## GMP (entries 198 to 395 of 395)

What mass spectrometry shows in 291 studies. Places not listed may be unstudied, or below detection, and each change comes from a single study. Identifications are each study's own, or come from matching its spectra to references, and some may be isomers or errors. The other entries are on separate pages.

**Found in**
red blood cells (Mus musculus)  1 study
duodenum (Mus musculus)  1 study
skeletal muscle (tibialis anterior) (Mus musculus)  1 study
skeletal muscle (upper arm) (Mus musculus)  1 study
4T1 cells (Mus musculus)  1 study
hematopoietic stem and progenitor cells (Mus musculus)  1 study
tumor-infiltrating neutrophils (Mus musculus)  1 study
cecum (Mus musculus with microbial community)  1 study
intestinal epithelial cells (Mus musculus)  1 study
Fh1fl/fl cells (Mus musculus)  1 study
Fh1-/- cells (Mus musculus)  1 study
kidney epithelial cells (Mus musculus)  1 study
mesenchymal stem cells (Mus musculus)  1 study
spleen B cells (Mus musculus)  1 study
macrophages (Mus musculus)  1 study
tumor-associated myeloid cells (Mus musculus)  1 study
blood CD8+ T cells (Mus musculus)  1 study
choroid plexus (Mus musculus)  1 study
peripheral blood mononuclear cells (Mus musculus)  1 study
spleen macrophages (Mus musculus)  1 study
dorsal root ganglion (Mus musculus)  1 study
cultured kidney cells (Mus musculus)  1 study
fetal brain (Mus musculus)  1 study
fetal heart (Mus musculus)  1 study
fetal liver (Mus musculus)  1 study
erythroid progenitor cells (Mus musculus)  1 study
MEL cells (Mus musculus)  1 study
cecum (Mus musculus)  1 study
small intestine (Mus musculus)  1 study
embryonic liver (Mus musculus)  1 study
embryonic cerebrospinal fluid (Mus musculus)  1 study
colon mucosa (Mus musculus)  1 study
extraocular muscle (Mus musculus)  1 study
CAR-T cells (Mus musculus)  1 study
CD8 CAR-T cells (Mus musculus)  1 study
cortex (Mus musculus)  1 study
microglia (Mus musculus)  1 study
stomach contents (Mus musculus)  1 study
proximal small intestine contents (Mus musculus)  1 study
mid small intestine contents (Mus musculus)  1 study
distal small intestine contents (Mus musculus)  1 study
colon contents (Mus musculus)  1 study
peritoneal macrophages (Mus musculus)  1 study
peritoneal macrophages (Mus musculus with Salmonella enterica)  1 study
urine (Mus musculus)  1 study
bone marrow-derived macrophages (Mus musculus with Escherichia coli)  1 study
Pfa1 cells (Mus musculus)  1 study
extensor digitorum longus muscle (Mus musculus)  1 study
soleus muscle (Mus musculus)  1 study
lung tumor-derived cell lines (Mus musculus)  1 study
MPNST cell lines (Mus musculus)  1 study
3T3-L1 cells (Mus musculus)  1 study
HY15549 cells (Mus musculus)  1 study
natural killer cells (Mus musculus)  1 study
small cell lung cancer cells (Mus musculus)  1 study
T cells (Mus musculus)  1 study
flag leaf (Oryza sativa)  1 study
leaf (Oryza sativa)  1 study
gill (Palaemon serratus)  1 study
gonad (Palaemon serratus)  1 study
hepatopancreas (Palaemon serratus)  1 study
infected red blood cells (Plasmodium falciparum)  1 study
cultured cells (Porphyromonas gingivalis)  1 study
hypothalamus (Rattus norvegicus)  1 study
retina (Rattus norvegicus)  1 study
blood plasma (Rattus norvegicus)  1 study
renal medulla (Rattus norvegicus)  1 study
gastrocnemius muscle (Rattus norvegicus)  1 study
heart (Rattus norvegicus)  1 study
white adipose tissue (Rattus norvegicus)  1 study
kidney (Rattus norvegicus)  1 study
brown adipose tissue (Rattus norvegicus)  1 study
right atrium (Rattus norvegicus)  1 study
bone mesenchymal stem cells (Rattus norvegicus)  1 study
adult female worms (Schistosoma mansoni)  1 study
cultured cells (Trypanosoma brucei brucei)  1 study
tadpole (Xenopus tropicalis)  1 study
whole tadpole (Xenopus tropicalis)  1 study
endosperm (Zea mays)  1 study
kernel (Zea mays)  1 study
open ocean surface seawater (microbial community)  1 study
feces (microbial community with Mus musculus)  1 study
seawater (microbial community)  1 study
lake water column (microbial community)  1 study

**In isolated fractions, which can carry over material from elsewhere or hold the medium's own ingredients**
cultured cells, culture medium (Acutalibacter muris)  1 study
cultured cells, culture medium (Akkermansia muciniphila)  1 study
egg, polar extract (Apis mellifera)  1 study
cultured cells, culture medium (Bacteroides caecimuris)  1 study
cultured cells, culture medium (Enterocloster clostridioformis)  1 study
culture medium (Homo sapiens)  1 study
cultured cells, culture medium (Limosilactobacillus reuteri)  1 study
cultured cells, culture medium (Muribaculum intestinale)  1 study
heart interstitial fluid, interstitial fluid (Mus musculus)  1 study
kidney interstitial fluid, interstitial fluid (Mus musculus)  1 study
liver interstitial fluid, interstitial fluid (Mus musculus)  1 study
lung interstitial fluid, interstitial fluid (Mus musculus)  1 study
mesenchymal stem cells, cytosol (Mus musculus)  1 study
mesenchymal stem cells, mitochondria (Mus musculus)  1 study
culture medium (Mus musculus)  1 study
cultured cells, culture medium (Turicimonas muris)  1 study
cultured cells, culture medium (Veillonella parvula)  1 study

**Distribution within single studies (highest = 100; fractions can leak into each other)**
Mus musculus: cerebellum 100, hippocampus 88, medulla 68, cerebral cortex 55, down to midbrain 18
Mus musculus: kidney 100, liver 97, lung 75, heart 42
Mus musculus: liver interstitial fluid interstitial fluid 100, heart interstitial fluid interstitial fluid 65, lung interstitial fluid interstitial fluid 37, kidney interstitial fluid interstitial fluid 21

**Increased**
day 7 of differentiation vs day 0, control siRNA, in mouse 3T3-L1 cells: 2-fold (n=3)
doxycycline (endogenous NRF2 knockdown, full-length NRF2 rescue) vs no doxycycline, in human A549 lung cancer cells with doxycycline-inducible NRF2 shRNA and shRNA-resistant full-length NRF2: 2-fold (n=4)
ascorbate vs no ascorbate (24 h), in unpaired adult female Schistosoma mansoni worms cultured in vitro: 1.7-fold (n=5)
LPS priming and ATP stimulation vs untreated, in bone marrow-derived macrophages from mice, cultured with L929-conditioned medium: 3.5-fold (n=4)
BPTES@MNT/PGA-coated titanium vs plain titanium, in primary bone mesenchymal stem cells of young male rats cultured on titanium substrates: 2.2-fold (n=3)
PTEN and TP53 knockout vs wild type, both 1 month old, in human iPSC-derived brain organoids: 4.2-fold (n=5)
PTEN, TP53, CDKN2A and CDKN2B knockout vs wild type, both 1 month old, in human iPSC-derived brain organoids: 3-fold (n=5)
PTEN, TP53 and NF1 knockout vs wild type, all 4 months old, in human iPSC-derived brain organoids: 2.6-fold (n=5)
40 uM Fasnall vs untreated, in human BT-474 breast cancer cells (intracellular metabolites): 2.8-fold (n=3)
40 uM Fasnall plus 5 mM dimethylmalonate vs 40 uM Fasnall alone, in human BT-474 breast cancer cells (intracellular metabolites): 2-fold (n=3)
compound Q2 (48 h) vs control, in human BT-549 breast cancer cells: 7.3-fold (n=6)
MIPS15 (1 µM, 5 h) vs DMSO, in cultured bloodstream-form Trypanosoma brucei brucei strain 427 cells: 4.7-fold (n=4)
ccpA mutant vs wild type, 3 h, in Staphylococcus aureus UAMS-1 cells grown in TSB with 14 mM glucose: 1.8-fold (n=3)
codY mutant vs wild type, 6 h, in Staphylococcus aureus UAMS-1 cells grown in TSB with 14 mM glucose: 2.6-fold (n=3)
0.15 mM MnCl2 vs untreated, in Bacillus subtilis mneP mneS mutant cells grown in LB: 1.8-fold (n=3)
0.15 mM MnCl2 vs untreated, in Bacillus subtilis yqgC sodA double mutant cells grown in LB: 2.2-fold (n=3)
yqgC sodA mutant vs wild type, both with 0.15 mM MnCl2, in Bacillus subtilis yqgC sodA double mutant cells grown in LB vs Bacillus subtilis CU1065 cells grown in LB: 1.7-fold (n=3)
20 mM phosphate vs low phosphate, both iron-replete, 6 h, in Cryptococcus neoformans H99 cells grown in liquid culture: 1.7-fold (n=4)
medium after 10 h of activated T cell culture vs blank medium at 10 h, in culture medium conditioned by activated mouse OT-I CD8+ T cells vs cell culture medium without cells, incubated for 10 h: 2.5-fold (n=3)
PP2Cm conditional knockout vs control, in L4-L5 dorsal root ganglia of adult mice injected with AAV9-Pirt: 2-fold (n=6)
acute 5% CCl4 (single dose) vs olive oil control, in feces of mice: 3.8-fold (n=6)
7 days hindlimb immobilization vs control, in gastrocnemius muscle of 11-week-old male C57BL/6J mice: 1.5-fold (n=4)
FoxO1 transgenic vs wild type, in gastrocnemius muscle of 11-week-old male C57BL/6J mice: 2.1-fold (n=4)
10 Gy irradiation vs no irradiation, both iron-infused, in heart of adult mice: 2.1-fold (n=5)
11 Gy irradiation vs no irradiation, both iron-infused, in heart of adult mice: 2.6-fold (n=5)
DCVC (6 h) vs untreated, in human HTR-8/SVneo trophoblast cells: 3.2-fold (n=5)
DCVC (12 h) vs untreated, in human HTR-8/SVneo trophoblast cells: 2.6-fold (n=5)
SNAT2 knockout (no doxycycline) vs SNAT2 re-expressed (doxycycline), in mouse HY15549 iSNAT2 KPC pancreatic cancer cells (endogenous Slc38a2 deleted, dox-inducible human SLC38A2): 2.8-fold (n=5)
indolmycin vs untreated, 68 h after drug administration (second cycle, 24 hpi), in P. falciparum 3D7-infected human erythrocyte cultures: 1.8-fold (n=3)
atovaquone (10x IC50, 2.5 h) vs untreated, in MACS-purified trophozoite-stage Plasmodium falciparum-infected red blood cells from culture: 3.4-fold (n=3)
CK-2-68 (10x IC50, 2.5 h) vs untreated, in MACS-purified trophozoite-stage Plasmodium falciparum-infected red blood cells from culture: 2.2-fold (n=3)
RYL-552 (10x IC50, 2.5 h) vs untreated, in MACS-purified trophozoite-stage Plasmodium falciparum-infected red blood cells from culture: 1.5-fold (n=3)
GF109203X (5 µM, 6 days) vs vehicle, both in 100 nM folic acid, in human K562 cells: 2.8-fold (n=4)
high-fat diet with 1.5% BHA vs high-fat diet alone, in liver of adult male and female C57BL/6J mice: 1.6-fold (n=14)
hypoxia vs normoxia, in mitochondrial fraction of mouse bone marrow mesenchymal stem cells, cultured: 2-fold (n=4)
BCS vs vehicle, in human MOLT16 leukemia cells: 2.2-fold (n=3)
BCS vs vehicle, in human NALM6 leukemia cells: 3-fold (n=3)
BCS vs vehicle, in human NALM6 leukemia cells: 3.4-fold (n=3)
BCS copper chelation (6-8 days) vs vehicle, in human NALM6 B-cell acute lymphoblastic leukemia cells: 6.9-fold (n=3)
chemoresistant NCI/ADR-RES vs chemosensitive parental OVCAR-8 cells, in human NCI/ADR-RES cancer cells vs human OVCAR-8 ovarian cancer cells: 17-fold (n=4)
4 °C with agitation vs 22 °C with agitation, day 14 of storage, in donated human platelet concentrates in plasma: 1.5-fold (n=8)
42 days of cold storage vs 1 day, in leukodepleted packed red blood cells from healthy adult donors in ACD-A/AS-3 additive solution, cold-stored: 1.8-fold (n=6)
BCS vs vehicle, in human REH leukemia cells: 3.3-fold (n=3)
BCS vs vehicle, in human SEM leukemia cells: 6.1-fold (n=3)
SLC31A1 knockout vs control intergenic sgRNA, both expressing RFP, in human SEM leukemia cells expressing RFP: 2-fold (n=3)
50 uM BCS for 14 days vs vehicle, in RFP-expressing cells, in human SEM leukemia cells expressing RFP: 5.6-fold (n=3)
BCS vs vehicle, in human SEM leukemia cells: 4.8-fold (n=3)
BCS vs vehicle, in human SEM leukemia cells: 2-fold (n=3)
BCS copper chelation (6-8 days) vs vehicle, in human SEM B-cell acute lymphoblastic leukemia cells: 1.8-fold (n=3)
PLX4720 (8 µM, 24 h) vs DMSO, in human SKMEL5 subclone SC10 melanoma cells (BRAF-mutated, PLX4720-insensitive): 1.7-fold (n=5)
HbbTh3/+ beta-thalassemia model vs wild type, in spleen of aged C57BL/6 mice: 1.5-fold (n=9)
human IMPDH2 S160del overexpression vs uninjected, in whole stage 41 Xenopus tropicalis tadpoles: 2.5-fold (n=5)
human IMPDH2 S160del vs wild-type human IMPDH2 overexpression, in whole stage 41 Xenopus tropicalis tadpoles: 2.5-fold (n=5)

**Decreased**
4T1-SkM subline vs parental 4T1, in mouse 4T1 breast cancer cells: 3.9-fold (n=3)
ranolazine vs no ranolazine in vemurafenib-resistant cells, in human A375 melanoma cells: 2.6-fold (n=4)
5-fluorouracil vs untreated, in blood serum of female BALB/c nude mice bearing MDA-MB-231 breast cancer xenografts: 2.9-fold (n=5)
GOT1 knockout vs wild type, in serine-free medium, in activated CD8+ T cells from mouse spleen and lymph nodes, cultured in vitro: 1.6-fold (n=3)
amoxicillin vs vehicle, in luminal contents of the cecum of C57BL/6 mice: 5.7-fold (n=6)
sleep deprivation with recovery sleep vs baseline, in cortex of mice: 1.8-fold (n=4)
RBP42 knockdown (2 days) vs wild type, in bloodstream-form Trypanosoma brucei brucei RBP42Ty1 conditional knockdown cells: 1.6-fold (n=4)
histone H3 H113N mutant vs wild type, in Saccharomyces cerevisiae cells grown in synthetic complete medium: 2.7-fold (n=5)
Limosilactobacillus reuteri culture vs uninoculated medium, in culture supernatant of Lactobacillus reuteri grown anaerobically in modified BHI broth vs uninoculated modified BHI broth processed like culture supernatants: 16-fold (n=4)
Flavonifractor plautii culture vs uninoculated medium, in culture supernatant of Flavonifractor plautii grown anaerobically in modified BHI broth vs uninoculated modified BHI broth processed like culture supernatants: 190-fold (n=4)
Enterocloster clostridioformis culture vs uninoculated medium, in culture supernatant of Enterocloster clostridioformis grown anaerobically in modified BHI broth vs uninoculated modified BHI broth processed like culture supernatants: 19-fold (n=4)
2 h methionine removal vs 0 h (methionine-supplemented), in met6 knockout Saccharomyces cerevisiae CEN.PK cells: 1.8-fold (n=3)
15 h methionine removal vs 0 h (methionine-supplemented), in met6 knockout Saccharomyces cerevisiae CEN.PK cells: 3.2-fold (n=3)
curcumin vs untreated, 24 h anaerobic growth in TSB, in Porphyromonas gingivalis ATCC 33277 cells grown in TSB: 1.6-fold (n=3)
9 Gy irradiation vs not irradiated, both after saline infusion, in stool of mice: 7.5-fold (n=4)
11 Gy irradiation vs not irradiated, both after saline infusion, in stool of mice: 5.1-fold (n=4)
white-fleshed vs orange-fleshed cultivars, in fruit flesh of loquat cultivars: 2.3-fold (n=7)
CHCHD10 S59L/+ knock-in vs wild type, in heart of symptomatic mice: 1.5-fold (n=12)
tadalafil analogue compound 19 (10x IC50, 2.5 h) vs DMSO, in magnet-purified Plasmodium falciparum 3D7-infected human red blood cells: 4.8-fold (n=3, technical repeats)
fragile X syndrome vs isogenic control, in human iPSC-derived forebrain excitatory neurons after 4 weeks of maturation: 2.2-fold (n=3)
20 nM vs 2000 nM folic acid for 48 h, in human K562 cells: 1.6-fold (n=3)
100 nM vs 2000 nM folic acid for 6 days, both with vehicle, in human K562 cells: 1.9-fold (n=4)
acute 5% CCl4 vs olive oil control, in liver of mice: 1.9-fold (n=6)
GalNAc-siChREBP vs GalNAc-siCtrl, in liver of male obese-prone CD Sprague Dawley rats fed a high-fat/high-sucrose diet: 2-fold (n=4)
hyperoxia (>95% O2) vs room air, saline-treated, in lungs of adult female C3H/HeN mice: 3.1-fold (n=3)
hyperoxia (>95% O2) vs room air, saline-treated, in lungs of adult female C57BL/6 mice: 3.3-fold (n=3)
adaptation to 25 uM cystine for 4 weeks vs control, in human MiaPaCa-2 pancreatic cancer cells: 2.3-fold (n=3)
BCS plus copper chloride vs BCS alone, in human NALM6 leukemia cells: 6.2-fold (n=3)
primary fibrolamellar carcinoma vs adjacent non-malignant liver, in tumor tissue from people with fibrolamellar carcinoma vs liver tissue from people: 2.4-fold (n=6)
idiopathic pulmonary arterial hypertension vs control, in primary human pulmonary artery smooth muscle cells grown in culture: 2.3-fold (n=5)
BCS plus copper chloride vs BCS alone, in human REH leukemia cells: 3-fold (n=3)
BCS with CuCl2 rescue vs BCS alone, in human SEM leukemia cells: 7.7-fold (n=3)
AOX overexpression vs RFP, both treated with 50 uM BCS, in human SEM leukemia cells overexpressing AOX vs human SEM leukemia cells expressing RFP: 5.2-fold (n=3)
pyruvate and uridine supplementation vs none, both with 50 uM BCS, in human SEM leukemia cells: 1.6-fold (n=3)
pasture-finished vs grain-finished, in cooked pectoralis profundus muscle of Black Angus cattle: 2.7-fold (n=18)

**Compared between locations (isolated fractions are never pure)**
kidney vs heart, in Mus musculus: 1.6-fold higher (n=8)
kidney vs heart interstitial fluid, in Mus musculus interstitial fluid: 4-fold lower (n=8)
liver vs heart, in Mus musculus: 1.7-fold higher (n=8)
lung vs heart, in Mus musculus: 1.6-fold higher (n=7)
CNS vs spleen, on copper replete diet, in Homo sapiens: 2.2-fold higher (n=6)
tumor interstitial fluid vs plasma, in Mus musculus: 4.5-fold higher (n=14)